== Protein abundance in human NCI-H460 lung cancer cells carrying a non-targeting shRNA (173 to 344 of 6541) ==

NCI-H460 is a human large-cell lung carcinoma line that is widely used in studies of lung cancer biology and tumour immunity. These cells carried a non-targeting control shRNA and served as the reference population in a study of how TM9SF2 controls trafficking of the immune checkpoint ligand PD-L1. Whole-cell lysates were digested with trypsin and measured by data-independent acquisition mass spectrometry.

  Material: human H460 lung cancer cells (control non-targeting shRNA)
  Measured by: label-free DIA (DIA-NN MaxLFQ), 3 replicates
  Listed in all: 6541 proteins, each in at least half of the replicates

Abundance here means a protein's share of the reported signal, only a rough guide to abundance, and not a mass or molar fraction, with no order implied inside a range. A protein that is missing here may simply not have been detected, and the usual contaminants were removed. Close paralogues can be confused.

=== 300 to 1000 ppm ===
  ACADM Medium-chain specific acyl-CoA dehydrogenase, mitochondrial [P11310]
  ACLY ATP-citrate synthase [P53396]
  AK1 Adenylate kinase isoenzyme 1 [P00568]
  AK2 Adenylate kinase 2, mitochondrial [P54819]
  ANP32B Acidic leucine-rich nuclear phosphoprotein 32 family member B [Q92688]
  ANXA1 Annexin A1 [P04083]
  ANXA2 Annexin A2 [P07355]
  ANXA5 Annexin A5 [P08758]
  ARHGDIA Rho GDP-dissociation inhibitor 1 [P52565]
  ASNS Asparagine synthetase [glutamine-hydrolyzing] [P08243]
  ATAD3B ATPase family AAA domain-containing protein 3B [Q5T9A4]
  ATIC Bifunctional purine biosynthesis protein ATIC [P31939]
  ATP5F1C ATP synthase F(1) complex subunit gamma, mitochondrial [P36542]
  ATP5PB ATP synthase peripheral stalk subunit b, mitochondrial [P24539]
  BCAP31 B-cell receptor-associated protein 31 [P51572]
  C1QBP Complement component 1 Q subcomponent-binding protein, mitochondrial [Q07021]
  CALR Calreticulin [P27797]
  CANX Calnexin [P27824]
  CCT6A T-complex protein 1 subunit zeta [P40227]
  CCT7 T-complex protein 1 subunit eta [Q99832]
  CDC37 Hsp90 co-chaperone Cdc37 [Q16543]
  CDK1 Cyclin-dependent kinase 1 [P06493]
  CKB Creatine kinase B-type [P12277]
  CLTA Clathrin light chain A [P09496]
  CLTC Clathrin heavy chain 1 [Q00610]
  COX17 Cytochrome c oxidase copper chaperone [Q14061]
  COX4I1 Cytochrome c oxidase subunit 4 isoform 1, mitochondrial [P13073]
  CRKL Crk-like protein [P46109]
  CSE1L Exportin-2 [P55060]
  DARS1 Aspartate--tRNA ligase, cytoplasmic [P14868]
  DDOST Dolichyl-diphosphooligosaccharide--protein glycosyltransferase 48 kDa subunit [P39656]
  DDTL/DDT D-dopachrome decarboxylase-like protein [A6NHG4]
  DHX15 ATP-dependent RNA helicase DHX15 [O43143]
  EEF1B2 Elongation factor 1-beta [P24534]
  EEF1D Elongation factor 1-delta [P29692]
  EIF3J Eukaryotic translation initiation factor 3 subunit J [O75822]
  EIF4B Eukaryotic translation initiation factor 4B [P23588]
  EIF4H Eukaryotic translation initiation factor 4H [Q15056]
  EPRS1 Bifunctional glutamate/proline--tRNA ligase [P07814]
  ETFB Electron transfer flavoprotein subunit beta [P38117]
  EWSR1 RNA-binding protein EWS [Q01844]
  FASN Fatty acid synthase [P49327]
  FERMT3 Fermitin family homolog 3 [Q86UX7]
  FLNA Filamin-A [P21333]
  FLNC Filamin-C [Q14315]
  FSCN1 Fascin [Q16658]
  FUBP1 Far upstream element-binding protein 1 [Q96AE4]
  G6PD Glucose-6-phosphate 1-dehydrogenase [P11413]
  GANAB Neutral alpha-glucosidase AB [Q14697]
  GAR1 H/ACA ribonucleoprotein complex subunit 1 [Q9NY12]
  GARS1 Glycine--tRNA ligase [P41250]
  GART Trifunctional purine biosynthetic protein adenosine-3 [P22102]
  GOT1 Aspartate aminotransferase, cytoplasmic [P17174]
  GSTP1 Glutathione S-transferase P [P09211]
  HADHB Trifunctional enzyme subunit beta, mitochondrial [P55084]
  HNRNPA0 Heterogeneous nuclear ribonucleoprotein A0 [Q13151]
  HNRNPH3 Heterogeneous nuclear ribonucleoprotein H3 [P31942]
  HNRNPR Heterogeneous nuclear ribonucleoprotein R [O43390]
  HSPA4 Heat shock 70 kDa protein 4 [P34932]
  HSPB1 Heat shock protein beta-1 [P04792]
  IARS1 Isoleucine--tRNA ligase, cytoplasmic [P41252]
  IDH2 Isocitrate dehydrogenase [NADP], mitochondrial [P48735]
  IGF2BP1 Insulin-like growth factor 2 mRNA-binding protein 1 [Q9NZI8]
  KHSRP Far upstream element-binding protein 2 [Q92945]
  KPNB1 Importin subunit beta-1 [Q14974]
  KRT18 Keratin, type I cytoskeletal 18 [P05783]
  KRT8 Keratin, type II cytoskeletal 8 [P05787]
  LBR Delta(14)-sterol reductase LBR [Q14739]
  LMNA Prelamin-A/C [P02545]
  LRPPRC Leucine-rich PPR motif-containing protein, mitochondrial [P42704]
  LUC7L2 Putative RNA-binding protein Luc7-like 2 [Q9Y383]
  LYPLA1 Acyl-protein thioesterase 1 [O75608]
  MATR3 Matrin-3 [P43243]
  MCM2 DNA replication licensing factor MCM2 [P49736]
  MCM3 DNA replication licensing factor MCM3 [P25205]
  MCM7 DNA replication licensing factor MCM7 [P33993]
  MDH1 Malate dehydrogenase, cytoplasmic [P40925]
  MSN Moesin [P26038]
  MTHFD1 C-1-tetrahydrofolate synthase, cytoplasmic [P11586]
  NARS1 Asparagine--tRNA ligase, cytoplasmic [O43776]
  NASP Nuclear autoantigenic sperm protein [P49321]
  NME1 Nucleoside diphosphate kinase A [P15531]
  NONO Non-POU domain-containing octamer-binding protein [Q15233]
  NUDC Nuclear migration protein nudC [Q9Y266]
  NUP93 Nuclear pore complex protein Nup93 [Q8N1F7]
  OAT Ornithine aminotransferase, mitochondrial [P04181]
  PAICS Bifunctional phosphoribosylaminoimidazole carboxylase/phosphoribosylaminoimidazole succinocarboxamide synthetase [P22234]
  PARK7 Parkinson disease protein 7 [Q99497]
  PARP1 Poly [ADP-ribose] polymerase 1 [P09874]
  PCF11 Pre-mRNA cleavage complex 2 protein Pcf11 [O94913]
  PCMT1 Protein-L-isoaspartate(D-aspartate) O-methyltransferase [P22061]
  PDHA1 Pyruvate dehydrogenase E1 component subunit alpha, somatic form, mitochondrial [P08559]
  PDIA3 Protein disulfide-isomerase A3 [P30101]
  PEBP1 Phosphatidylethanolamine-binding protein 1 [P30086]
  PGD 6-phosphogluconate dehydrogenase, decarboxylating [P52209]
  PHB2 Prohibitin-2 [Q99623]
  PKM Pyruvate kinase PKM [P14618]
  PNP Purine nucleoside phosphorylase [P00491]
  PPA1 Inorganic pyrophosphatase [Q15181]
  PPIB Peptidyl-prolyl cis-trans isomerase B [P23284]
  PPIF Peptidyl-prolyl cis-trans isomerase F, mitochondrial [P30405]
  PRPF19 Pre-mRNA-processing factor 19 [Q9UMS4]
  PSMA1 Proteasome subunit alpha type-1 [P25786]
  PSMC4 26S proteasome regulatory subunit 6B [P43686]
  PSMD5 26S proteasome non-ATPase regulatory subunit 5 [Q16401]
  PSMD7 26S proteasome non-ATPase regulatory subunit 7 [P51665]
  PTMA Prothymosin alpha [P06454]
  RAB5A Ras-related protein Rab-5A [P20339]
  RAC1 Ras-related C3 botulinum toxin substrate 1 [P63000]
  RAP1B Ras-related protein Rap-1b [P61224]
  RARS1 Arginine--tRNA ligase, cytoplasmic [P54136]
  RBBP7 Histone-binding protein RBBP7 [Q16576]
  RBM8A RNA-binding protein 8A [Q9Y5S9]
  RNH1 Ribonuclease inhibitor [P13489]
  RPL10A Large ribosomal subunit protein uL1 [P62906]
  RPL14 Large ribosomal subunit protein eL14 [P50914]
  RPL15 Large ribosomal subunit protein eL15 [P61313]
  RPL26 Large ribosomal subunit protein uL24 [P61254]
  RPL28 Large ribosomal subunit protein eL28 [P46779]
  RPL30 Large ribosomal subunit protein eL30 [P62888]
  RPL34 Large ribosomal subunit protein eL34 [P49207]
  RPL35 Large ribosomal subunit protein uL29 [P42766]
  RPL7A Large ribosomal subunit protein eL8 [P62424]
  RPL8 Large ribosomal subunit protein uL2 [P62917]
  RPLP0 Large ribosomal subunit protein uL10 [P05388]
  RPS11 Small ribosomal subunit protein uS17 [P62280]
  RPS13 Small ribosomal subunit protein uS15 [P62277]
  RPS15 Small ribosomal subunit protein uS19 [P62841]
  RPS17 Small ribosomal subunit protein eS17 [P08708]
  RPS18 Small ribosomal subunit protein uS13 [P62269]
  RPS19 Small ribosomal subunit protein eS19 [P39019]
  RPS2 Small ribosomal subunit protein uS5 [P15880]
  RPS21 Small ribosomal subunit protein eS21 [P63220]
  RPS23 Small ribosomal subunit protein uS12 [P62266]
  RPS25 Small ribosomal subunit protein eS25 [P62851]
  RPS27 Small ribosomal subunit protein eS27 [P42677]
  SAFB Scaffold attachment factor B1 [Q15424]
  SBDS Ribosome maturation protein SBDS [Q9Y3A5]
  SERPINB9 Serpin B9 [P50453]
  SHMT2 Serine hydroxymethyltransferase, mitochondrial [P34897]
  SNRPD3 Small nuclear ribonucleoprotein Sm D3 [P62318]
  SNU13 NHP2-like protein 1 [P55769]
  SRSF8 Serine/arginine-rich splicing factor 8 [Q9BRL6]
  SSB Lupus La protein [P05455]
  SSBP1 Single-stranded DNA-binding protein, mitochondrial [Q04837]
  STAT5A Signal transducer and activator of transcription 5A [P42229]
  TAGLN2 Transgelin-2 [P37802]
  TARS1 Threonine--tRNA ligase 1, cytoplasmic [P26639]
  TBCA Tubulin-specific chaperone A [O75347]
  TFRC Transferrin receptor protein 1 [P02786]
  TOMM40 Mitochondrial import receptor subunit TOM40 homolog [O96008]
  TOP1 DNA topoisomerase 1 [P11387]
  TPM3 Tropomyosin alpha-3 chain [P06753]
  TPM4 Tropomyosin alpha-4 chain [P67936]
  TRIM28 Transcription intermediary factor 1-beta [Q13263]
  TUBA4A Tubulin alpha-4A chain [P68366]
  U2AF1 Splicing factor U2AF 35 kDa subunit [Q01081]
  UBA1 Ubiquitin-like modifier-activating enzyme 1 [P22314]
  UBE2D3 Ubiquitin-conjugating enzyme E2 D3 [P61077]
  UBE2I SUMO-conjugating enzyme UBC9 [P63279]
  UBE2L3 Ubiquitin-conjugating enzyme E2 L3 [P68036]
  UBE2N Ubiquitin-conjugating enzyme E2 N [P61088]
  UBE2V2 Ubiquitin-conjugating enzyme E2 variant 2 [Q15819]
  UQCRFS1 Cytochrome b-c1 complex subunit Rieske, mitochondrial [P47985]
  VDAC1 Non-selective voltage-gated ion channel VDAC1 [P21796]
  VDAC2 Non-selective voltage-gated ion channel VDAC2 [P45880]
  VPS35 Vacuolar protein sorting-associated protein 35 [Q96QK1]
  XPO1 Exportin-1 [O14980]
  YARS1 Tyrosine--tRNA ligase, cytoplasmic [P54577]
  YWHAB 14-3-3 protein beta/alpha [P31946]
  YWHAE 14-3-3 protein epsilon [P62258]
  YWHAG 14-3-3 protein gamma [P61981]